Title: Staphylococcus aureus Haloacid dehalogenase-like hydrolase, putative (SAOUHSC_00538)

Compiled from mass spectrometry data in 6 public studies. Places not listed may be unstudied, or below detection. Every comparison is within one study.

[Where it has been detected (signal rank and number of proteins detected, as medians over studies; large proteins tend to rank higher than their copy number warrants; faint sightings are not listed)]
- cultured cells — no. 650 of 1500 (5 studies, 500 to 1000)

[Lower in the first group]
- A549 cell infection environment vs TSB medium [ciprofloxacin-sensitive Staphylococcus aureus (strain NCTC 8325 background)]: 1.5x (n=3)
- ciprofloxacin-resistant vs ciprofloxacin-sensitive strain, both in TSB medium [ciprofloxacin-resistant Staphylococcus aureus (strain NCTC 8325 background) vs ciprofloxacin-sensitive Staphylococcus aureus (strain NCTC 8325 background)]: 1.5x (n=3)
- monensin-resistant mutant 2 vs susceptible parent strain [Staphylococcus aureus USA300 JE2 strains grown in Mueller-Hinton broth]: 1.6x (n=2)
- monensin-resistant mutant 3 vs susceptible parent strain [Staphylococcus aureus USA300 JE2 strains grown in Mueller-Hinton broth]: 1.5x (n=2)
- monensin-resistant mutant 4 vs susceptible parent strain [Staphylococcus aureus USA300 JE2 strains grown in Mueller-Hinton broth]: 1.4x (n=2)

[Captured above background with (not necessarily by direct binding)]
- ABP2 probe (2 uM) vs DMSO [activity-based probe pull-downs from Staphylococcus aureus cells]: quantified only in ABP2 2uM (n=3)
- ABP2 probe (5 uM) vs DMSO [activity-based probe pull-downs from Staphylococcus aureus cells]: quantified only in ABP2 5uM (n=3)
- ABP4 probe (5 uM) vs DMSO [activity-based probe pull-downs from Staphylococcus aureus cells]: quantified only in ABP4 5uM (n=3)

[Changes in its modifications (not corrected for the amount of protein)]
- S123 phosphorylation (Q2G0M2): stp deletion vs wild type [Staphylococcus aureus cultures exposed to acidic DMEM]: 2.2x lower (n=4)
- S123 phosphorylation (Q2G0M2): acidic pH 5.5 vs pH 7.4, wild type [Staphylococcus aureus NCTC 8325 cells]: 2.2x lower (n=4)